**Rattus norvegicus Nudix hydrolase 8 (Nudt8)**

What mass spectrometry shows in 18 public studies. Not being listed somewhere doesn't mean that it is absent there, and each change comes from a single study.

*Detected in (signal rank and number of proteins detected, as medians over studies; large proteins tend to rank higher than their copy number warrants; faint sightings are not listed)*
* heart left ventricle | rank 1000 of 3300 (3 studies, 740 to 1300)
* right ventricle | rank 1400 of 5300 (1 study)
* left ventricle | rank 1400 of 5400 (1 study)
* heart | rank 1400 of 4400 (5 studies, 1100 to 2200)
* right atrium | rank 1700 of 5700 (1 study)
* kidney tubules | rank 1800 of 5900 (1 study)
* left atrium | rank 1900 of 5600 (1 study)
* liver | rank 2000 of 3700 (5 studies, 1200 to 2200)
* glomerulus | rank 2900 of 6200 (1 study)
* atrial cardiomyocytes | rank 2500 of 4400 (1 study)
* kidney | rank 3100 of 6500 (2 studies, 3100 to 3200)

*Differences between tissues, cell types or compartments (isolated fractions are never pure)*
* tubules vs glomeruli, after ex vivo perifusion, in Rattus norvegicus: 3.3x higher (n=3)
* left atrium vs left ventricle, in heart tissue of rats: 1.8x lower (n=3)